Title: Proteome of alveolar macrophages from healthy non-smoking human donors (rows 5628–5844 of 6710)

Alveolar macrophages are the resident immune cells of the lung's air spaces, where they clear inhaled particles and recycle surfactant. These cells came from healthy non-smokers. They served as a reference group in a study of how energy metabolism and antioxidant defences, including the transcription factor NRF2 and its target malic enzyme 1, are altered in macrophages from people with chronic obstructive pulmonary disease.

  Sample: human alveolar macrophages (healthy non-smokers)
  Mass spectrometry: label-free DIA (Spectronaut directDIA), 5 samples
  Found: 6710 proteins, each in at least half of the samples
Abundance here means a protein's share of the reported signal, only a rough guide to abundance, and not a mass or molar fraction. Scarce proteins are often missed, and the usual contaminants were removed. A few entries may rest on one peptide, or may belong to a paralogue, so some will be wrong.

  Phosphatidylethanolamine N-methyltransferase (PEMT) [Q9UBM1] — 0.87 ppm
  Glycosyltransferase 8 domain-containing protein 1 (GLT8D1) [Q68CQ7] — 0.86 ppm
  Poly(ADP-ribose) glycohydrolase (PARG) [Q86W56] — 0.86 ppm
  Telomeric repeat-binding factor 2 (TERF2) [Q15554] — 0.86 ppm
  Protein mago nashi homolog (MAGOH) [P61326] — 0.86 ppm
  Cystatin-S (CST4/CST1) [P01036] — 0.85 ppm, found in 3 of 5
  Folate receptor beta (FOLR2) [P14207] — 0.85 ppm
  Glycerol-3-phosphate acyltransferase 1, mitochondrial (GPAM) [Q9HCL2] — 0.85 ppm
  Carboxypeptidase N catalytic chain (CPN1) [P15169] — 0.85 ppm
  Immunoglobulin kappa variable 1-6 (IGKV1-6/IGKV1-12/IGKV1-39/…) [A0A0C4DH72] — 0.85 ppm
  CREB-regulated transcription coactivator 2 (CRTC2) [Q53ET0] — 0.85 ppm
  Protein furry homolog (FRY) [Q5TBA9] — 0.85 ppm
  Arf-GAP with GTPase, ANK repeat and PH domain-containing protein 2 (AGAP2) [Q99490] — 0.84 ppm
  DNA-directed RNA polymerase I subunit RPA2 (POLR1B) [Q9H9Y6] — 0.84 ppm
  Pirin (PIR) [O00625] — 0.84 ppm
  Ubiquitin-conjugating enzyme E2 G1 (UBE2G1) [P62253] — 0.84 ppm
  Syntaxin-binding protein 5 (STXBP5) [Q5T5C0] — 0.84 ppm
  H(+)/Cl(-) exchange transporter 4 (CLCN4) [P51793] — 0.84 ppm
  Cerebral cavernous malformations 2 protein (CCM2) [Q9BSQ5] — 0.84 ppm
  Pre-rRNA-processing protein TSR2 homolog (TSR2) [Q969E8] — 0.84 ppm
  Metallothionein-1X (MT1X) [P80297] — 0.84 ppm
  Guided entry of tail-anchored proteins factor CAMLG (CAMLG) [P49069] — 0.84 ppm
  Integrator complex subunit 15 (INTS15) [Q96N11] — 0.84 ppm
  Pantetheinase (VNN1) [O95497] — 0.84 ppm
  Intermembrane lipid transfer protein VPS13D (VPS13D) [Q5THJ4] — 0.84 ppm
  N-acetylmuramoyl-L-alanine amidase (PGLYRP2) [Q96PD5] — 0.84 ppm, found in 4 of 5
  Protein-L-histidine N-pros-methyltransferase (METTL9) [Q9H1A3] — 0.84 ppm
  Headcase protein homolog (HECA) [Q9UBI9] — 0.84 ppm
  N(6)-adenosine-methyltransferase non-catalytic subunit METTL14 (METTL14) [Q9HCE5] — 0.83 ppm
  D-2-hydroxyglutarate dehydrogenase, mitochondrial (D2HGDH) [Q8N465] — 0.83 ppm
  Histone acetyltransferase KAT7 (KAT7) [O95251] — 0.83 ppm
  Nucleolar pre-ribosomal-associated protein 1 (URB1) [O60287] — 0.83 ppm
  NACHT, LRR and PYD domains-containing protein 1 (NLRP1) [Q9C000] — 0.83 ppm
  Constitutive coactivator of PPAR-gamma-like protein 2 (FAM120C) [Q9NX05] — 0.83 ppm
  Polyribonucleotide 5'-hydroxyl-kinase Clp1 (CLP1) [Q92989] — 0.83 ppm
  Ubiquilin-2 (UBQLN2) [Q9UHD9] — 0.82 ppm
  Alpha/beta hydrolase domain-containing protein 17A (ABHD17A) [Q96GS6] — 0.82 ppm, found in 4 of 5
  Glutathione S-transferase theta-2 (GSTT2/GSTT2B) [P0CG29] — 0.82 ppm, found in 3 of 5
  GPN-loop GTPase 1 (GPN1) [Q9HCN4] — 0.82 ppm
  NEDD8-conjugating enzyme UBE2F (UBE2F) [Q969M7] — 0.82 ppm, found in 4 of 5
  Coilin (COIL) [P38432] — 0.82 ppm
  Immunoglobulin heavy variable 1-18 (IGHV1-18/IGHV1-2) [A0A0C4DH31] — 0.82 ppm
  Coiled-coil-helix-coiled-coil-helix domain-containing protein 5 (CHCHD5) [Q9BSY4] — 0.82 ppm
  A-kinase anchor protein 11 (AKAP11) [Q9UKA4] — 0.81 ppm
  (E3-independent) E2 ubiquitin-conjugating enzyme (UBE2O) [Q9C0C9] — 0.81 ppm
  SH2 domain-containing protein 3C (SH2D3C) [Q8N5H7] — 0.81 ppm
  UV radiation resistance-associated gene protein (UVRAG) [Q9P2Y5] — 0.81 ppm
  Exportin-6 (XPO6) [Q96QU8] — 0.81 ppm
  Zinc finger protein 330 (ZNF330) [Q9Y3S2] — 0.81 ppm
  High mobility group nucleosome-binding domain-containing protein 3 (HMGN3) [Q15651] — 0.81 ppm
  Mitogen-activated protein kinase kinase kinase 7 (MAP3K7) [O43318] — 0.8 ppm
  tRNA (guanine(26)-N(2))-dimethyltransferase (TRMT1) [Q9NXH9] — 0.8 ppm
  Stabilizer of axonemal microtubules 2 (SAXO2) [Q658L1] — 0.8 ppm
  Lipopolysaccharide-binding protein (LBP) [P18428] — 0.8 ppm
  Protein unc-119 homolog B (UNC119B/UNC119) [A6NIH7] — 0.8 ppm
  Linker for activation of T-cells family member 1 (LAT) [O43561] — 0.8 ppm, found in 3 of 5
  Zinc finger CCCH domain-containing protein 7B (ZC3H7B) [Q9UGR2] — 0.8 ppm
  Phosphofurin acidic cluster sorting protein 2 (PACS2) [Q86VP3] — 0.8 ppm, found in 4 of 5
  CCR4-NOT transcription complex subunit 6-like (CNOT6L) [Q96LI5] — 0.79 ppm
  Protein kinase C eta type (PRKCH) [P24723] — 0.79 ppm
  Pre-mRNA-splicing factor SLU7 (SLU7) [O95391] — 0.79 ppm
  Limb region 1 protein homolog (LMBR1) [Q8WVP7] — 0.79 ppm
  DNA polymerase beta (POLB) [P06746] — 0.78 ppm
  Tesmin (TESMIN) [Q9Y4I5] — 0.78 ppm
  Sharpin (SHARPIN) [Q9H0F6] — 0.78 ppm
  Mitogen-activated protein kinase kinase kinase 5 (MAP3K5) [Q99683] — 0.78 ppm
  Ubiquitin carboxyl-terminal hydrolase 9Y (USP9Y) [O00507] — 0.78 ppm
  Epidermal growth factor receptor kinase substrate 8-like protein 2 (EPS8L2) [Q9H6S3] — 0.78 ppm
  Tetratricopeptide repeat protein 9C (TTC9C) [Q8N5M4] — 0.78 ppm, found in 4 of 5
  Transmembrane and coiled-coil domains protein 1 (TMCC1) [O94876] — 0.78 ppm
  Striatin-4 (STRN4) [Q9NRL3] — 0.78 ppm
  GDP-D-glucose phosphorylase 1 (GDPGP1) [Q6ZNW5] — 0.78 ppm, found in 4 of 5
  Multimerin-1 (MMRN1) [Q13201] — 0.78 ppm
  Thyrotropin-releasing hormone-degrading ectoenzyme (TRHDE) [Q9UKU6] — 0.77 ppm
  Collagen alpha-1(III) chain (COL3A1) [P02461] — 0.77 ppm, found in 4 of 5
  Plexin-A1 (PLXNA1) [Q9UIW2] — 0.77 ppm
  Peroxisomal ATPase PEX1 (PEX1) [O43933] — 0.77 ppm
  Retinoblastoma-associated protein (RB1) [P06400] — 0.77 ppm
  Lymphocyte antigen 96 (LY96) [Q9Y6Y9] — 0.77 ppm
  Ankyrin repeat domain-containing protein 27 (ANKRD27) [Q96NW4] — 0.77 ppm
  Tumor necrosis factor receptor superfamily member 6 (FAS) [P25445] — 0.77 ppm
  Cysteine protease ATG4C (ATG4C) [Q96DT6] — 0.77 ppm
  Glutathione S-transferase Mu 3 (GSTM3) [P21266] — 0.77 ppm, found in 4 of 5
  Peptide chain release factor 1-like, mitochondrial (MTRF1L) [Q9UGC7] — 0.77 ppm
  Sorting nexin-20 (SNX20) [Q7Z614] — 0.77 ppm
  Activity-dependent neuroprotector homeobox protein (ADNP) [Q9H2P0] — 0.77 ppm
  Catenin beta-1 (CTNNB1) [P35222] — 0.77 ppm
  Merlin (NF2) [P35240] — 0.77 ppm
  RAF proto-oncogene serine/threonine-protein kinase (RAF1) [P04049] — 0.77 ppm
  Transcription factor JunB (JUNB) [P17275] — 0.76 ppm, found in 3 of 5
  Tetratricopeptide repeat protein 23-like (TTC23L) [Q6PF05] — 0.76 ppm, found in 3 of 5
  BET1-like protein (BET1L) [Q9NYM9] — 0.76 ppm
  DDB1- and CUL4-associated factor 5 (DCAF5) [Q96JK2] — 0.76 ppm
  Protein NDRG2 (NDRG2) [Q9UN36] — 0.76 ppm, found in 4 of 5
  RNA-binding motif, single-stranded-interacting protein 2 (RBMS2) [Q15434] — 0.76 ppm
  Zinc finger protein 316 (ZNF316) [A6NFI3] — 0.76 ppm
  Coiled-coil domain-containing protein 192 (CCDC192) [P0DO97] — 0.75 ppm
  Hydroxycarboxylic acid receptor 3 (HCAR3) [P49019] — 0.75 ppm
  WD repeat domain phosphoinositide-interacting protein 1 (WIPI1) [Q5MNZ9] — 0.75 ppm
  DNA-directed RNA polymerases I and III subunit RPAC2 (POLR1D) [P0DPB6] — 0.75 ppm
  Protein NCBP2AS2 (NCBP2AS2) [Q69YL0] — 0.75 ppm
  Anaphase-promoting complex subunit CDC26 (CDC26) [Q8NHZ8] — 0.75 ppm, found in 4 of 5
  Tripartite motif-containing protein 3 (TRIM3) [O75382] — 0.75 ppm
  Arf-GAP with SH3 domain, ANK repeat and PH domain-containing protein 2 (ASAP2) [O43150] — 0.75 ppm
  TRAF-type zinc finger domain-containing protein 1 (TRAFD1) [O14545] — 0.74 ppm
  Aminomethyltransferase, mitochondrial (AMT) [P48728] — 0.74 ppm
  Serine/threonine-protein kinase tousled-like 2 (TLK2) [Q86UE8] — 0.74 ppm
  Proteasome assembly chaperone 3 (PSMG3) [Q9BT73] — 0.74 ppm
  RISC-loading complex subunit TARBP2 (TARBP2) [Q15633] — 0.74 ppm
  Nucleotide sugar transporter SLC35D1 (SLC35D1) [Q9NTN3] — 0.74 ppm
  C-Maf-inducing protein (CMIP) [Q8IY22] — 0.74 ppm
  Phosphoglycerate kinase 2 (PGK2) [P07205] — 0.74 ppm, found in 3 of 5
  Nucleolar MIF4G domain-containing protein 1 (NOM1) [Q5C9Z4] — 0.74 ppm
  Nuclear envelope pore membrane protein POM 121C (POM121C) [A8CG34] — 0.74 ppm, found in 4 of 5
  Kinase suppressor of Ras 1 (KSR1) [Q8IVT5] — 0.73 ppm
  Intraflagellar transport protein 46 homolog (IFT46) [Q9NQC8] — 0.73 ppm
  5'-nucleotidase domain-containing protein 3 (NT5DC3) [Q86UY8] — 0.73 ppm
  Regulation of nuclear pre-mRNA domain-containing protein 1A (RPRD1A) [Q96P16] — 0.73 ppm
  E3 ubiquitin-protein ligase PPP1R11 (PPP1R11) [O60927] — 0.73 ppm
  Sorting nexin-29 (SNX29) [Q8TEQ0] — 0.73 ppm
  Alpha- and gamma-adaptin-binding protein p34 (AAGAB) [Q6PD74] — 0.73 ppm
  AKT-interacting protein (AKTIP) [Q9H8T0] — 0.73 ppm
  Lysine-specific demethylase PHF2 (PHF2) [O75151] — 0.72 ppm
  Acyl-CoA dehydrogenase family member 10 (ACAD10) [Q6JQN1] — 0.72 ppm
  CLIP-associating protein 1 (CLASP1) [Q7Z460] — 0.72 ppm
  Zinc finger protein 22 (ZNF22) [P17026] — 0.72 ppm
  Pumilio homolog 2 (PUM2) [Q8TB72] — 0.72 ppm, found in 4 of 5
  Secernin-3 (SCRN3) [Q0VDG4] — 0.72 ppm
  Ubiquitin carboxyl-terminal hydrolase 16 (USP16) [Q9Y5T5] — 0.72 ppm
  Probable gluconokinase (IDNK) [Q5T6J7] — 0.72 ppm, found in 4 of 5
  Centrosomal protein of 131 kDa (CEP131) [Q9UPN4] — 0.72 ppm
  Spectrin beta chain, erythrocytic (SPTB) [P11277] — 0.72 ppm, found in 3 of 5
  WW domain-containing oxidoreductase (WWOX) [Q9NZC7] — 0.72 ppm
  Polycomb protein EED (EED) [O75530] — 0.72 ppm
  Probable ATP-dependent RNA helicase DDX10 (DDX10) [Q13206] — 0.72 ppm
  Protein Z-dependent protease inhibitor (SERPINA10) [Q9UK55] — 0.71 ppm
  Syncoilin (SYNC) [Q9H7C4] — 0.71 ppm
  Endonuclease G, mitochondrial (ENDOG) [Q14249] — 0.71 ppm
  E3 ubiquitin-protein ligase RNF5 (RNF5) [Q99942] — 0.71 ppm
  WD repeat and FYVE domain-containing protein 3 (WDFY3) [Q8IZQ1] — 0.71 ppm
  Inositol-trisphosphate 3-kinase B (ITPKB) [P27987] — 0.71 ppm
  Proline-rich protein PRCC (PRCC) [Q92733] — 0.71 ppm
  Protein SYS1 homolog (SYS1) [Q8N2H4] — 0.71 ppm
  WD repeat-containing protein 35 (WDR35) [Q9P2L0] — 0.7 ppm
  Mitochondrial sodium/calcium exchanger protein (SLC8B1) [Q6J4K2] — 0.7 ppm
  GPI alpha-1,4-mannosyltransferase I, stabilizing subunit (PIGX) [Q8TBF5] — 0.7 ppm
  Solute carrier family 2, facilitated glucose transporter member 9 (SLC2A9) [Q9NRM0] — 0.7 ppm
  Phosphatidylcholine:ceramide cholinephosphotransferase 1 (SGMS1) [Q86VZ5] — 0.7 ppm
  Ammonium transporter Rh type C (RHCG) [Q9UBD6] — 0.7 ppm, found in 3 of 5
  Phosphatidate cytidylyltransferase 1 (CDS1) [Q92903] — 0.7 ppm
  WD repeat and FYVE domain-containing protein 2 (WDFY2) [Q96P53] — 0.69 ppm, found in 4 of 5
  Small integral membrane protein 7 (SMIM7) [Q9BQ49] — 0.69 ppm
  Protein SERAC1 (SERAC1) [Q96JX3] — 0.69 ppm
  Retinol-binding protein 1 (RBP1) [P09455] — 0.69 ppm, found in 3 of 5
  Methyl-CpG-binding domain protein 3 (MBD3) [O95983] — 0.69 ppm
  G-patch domain and KOW motifs-containing protein (GPKOW) [Q92917] — 0.69 ppm
  All trans-polyprenyl-diphosphate synthase PDSS2 (PDSS2) [Q86YH6] — 0.69 ppm
  Phospholipid scramblase 3 (PLSCR3) [Q9NRY6] — 0.69 ppm
  Protein spire homolog 1 (SPIRE1) [Q08AE8] — 0.69 ppm
  Cyclic GMP-AMP synthase (CGAS) [Q8N884] — 0.69 ppm
  S1 RNA-binding domain-containing protein 1 (SRBD1) [Q8N5C6] — 0.69 ppm
  ATP synthase F(0) complex subunit 8 (MT-ATP8) [P03928] — 0.69 ppm, found in 4 of 5
  Protein NEDD1 (NEDD1) [Q8NHV4] — 0.68 ppm
  RNA-binding protein 6 (RBM6) [P78332] — 0.68 ppm
  Eukaryotic translation initiation factor 1b (EIF1B) [O60739] — 0.68 ppm, found in 4 of 5
  M-phase phosphoprotein 6 (MPHOSPH6) [Q99547] — 0.68 ppm
  Multivesicular body subunit 12B (MVB12B) [Q9H7P6] — 0.68 ppm
  Aquaporin-9 (AQP9) [O43315] — 0.68 ppm
  E3 ubiquitin-protein ligase ARIH2 (ARIH2) [O95376] — 0.68 ppm
  Interleukin-1 beta (IL1B) [P01584] — 0.68 ppm
  tRNA N6-adenosine threonylcarbamoyltransferase, mitochondrial (OSGEPL1) [Q9H4B0] — 0.68 ppm
  Guanine nucleotide exchange factor VAV3 (VAV3) [Q9UKW4] — 0.68 ppm
  FGGY carbohydrate kinase domain-containing protein (FGGY) [Q96C11] — 0.68 ppm
  Asporin (ASPN) [Q9BXN1] — 0.68 ppm
  Peroxisome assembly protein 26 (PEX26) [Q7Z412] — 0.68 ppm
  Proton-coupled amino acid transporter 1 (SLC36A1) [Q7Z2H8] — 0.68 ppm
  Replication factor C subunit 4 (RFC4) [P35249] — 0.67 ppm
  Advanced glycosylation end product-specific receptor (AGER) [Q15109] — 0.67 ppm, found in 3 of 5
  Tetratricopeptide repeat protein 39C (TTC39C) [Q8N584] — 0.67 ppm
  TLC domain-containing protein 2 (TLCD2) [A6NGC4] — 0.67 ppm
  Cyclin-dependent kinase 2-associated protein 1 (CDK2AP1/CDK2AP2) [O14519] — 0.67 ppm
  Mannan-binding lectin serine protease 1 (MASP1) [P48740] — 0.67 ppm
  M-phase-specific PLK1-interacting protein (MPLKIP) [Q8TAP9] — 0.67 ppm
  RNA helicase Mov10l1 (MOV10L1) [Q9BXT6] — 0.67 ppm
  Protein Aster-A (GRAMD1A) [Q96CP6] — 0.67 ppm
  B9 domain-containing protein 1 (B9D1) [Q9UPM9] — 0.67 ppm
  Protein KHNYN (KHNYN) [O15037] — 0.67 ppm
  SR-related and CTD-associated factor 8 (SCAF8) [Q9UPN6] — 0.67 ppm
  Linker for activation of T-cells family member 2 (LAT2) [Q9GZY6] — 0.66 ppm
  Ubiquitin domain-containing protein 1 (UBTD1) [Q9HAC8] — 0.66 ppm
  Non-homologous end-joining factor 1 (NHEJ1) [Q9H9Q4] — 0.66 ppm
  AT-rich interactive domain-containing protein 2 (ARID2) [Q68CP9] — 0.66 ppm
  Caspase-9 (CASP9) [P55211] — 0.66 ppm
  Tektin-2 (TEKT2) [Q9UIF3] — 0.65 ppm
  Galectin-related protein (LGALSL) [Q3ZCW2] — 0.65 ppm, found in 4 of 5
  Transient receptor potential cation channel subfamily M member 2 (TRPM2) [O94759] — 0.65 ppm, found in 4 of 5
  Protein AATF (AATF) [Q9NY61] — 0.65 ppm
  DNA-directed RNA polymerase I subunit RPA43 (POLR1F) [Q3B726] — 0.65 ppm
  RAC-gamma serine/threonine-protein kinase (AKT3) [Q9Y243] — 0.65 ppm
  Armadillo repeat-containing X-linked protein 2 (ARMCX2) [Q7L311] — 0.65 ppm
  Syntaxin-17 (STX17) [P56962] — 0.65 ppm
  Centrosomal protein CCDC61 (CCDC61) [Q9Y6R9] — 0.65 ppm
  Ubiquitin-ribosomal protein eL40 fusion protein (UBA52) [P62987] — 0.65 ppm
  WD repeat-containing protein 55 (WDR55) [Q9H6Y2] — 0.65 ppm
  Protein FAM241B (FAM241B) [Q96D05] — 0.65 ppm
  Solute carrier family 25 member 33 (SLC25A33) [Q9BSK2] — 0.65 ppm
  Cadherin-1 (CDH1) [P12830] — 0.65 ppm
  Caveolin-1 (CAV1) [Q03135] — 0.64 ppm
  Myocyte-specific enhancer factor 2D (MEF2D) [Q14814] — 0.64 ppm
  IQ motif and SEC7 domain-containing protein 2 (IQSEC2) [Q5JU85] — 0.64 ppm
  Calcium release-activated calcium channel protein 1 (ORAI1) [Q96D31] — 0.64 ppm
  Nucleoside diphosphate kinase homolog 5 (NME5) [P56597] — 0.64 ppm
  Rho GTPase-activating protein 15 (ARHGAP15) [Q53QZ3] — 0.64 ppm, found in 4 of 5
  Leucine-rich repeat-containing protein 41 (LRRC41) [Q15345] — 0.64 ppm
  Mitochondrial assembly of ribosomal large subunit protein 1 (MALSU1) [Q96EH3] — 0.64 ppm
  Toll-like receptor 1 (TLR1) [Q15399] — 0.64 ppm
  Acyl-CoA 6-desaturase (FADS2) [O95864] — 0.64 ppm, found in 3 of 5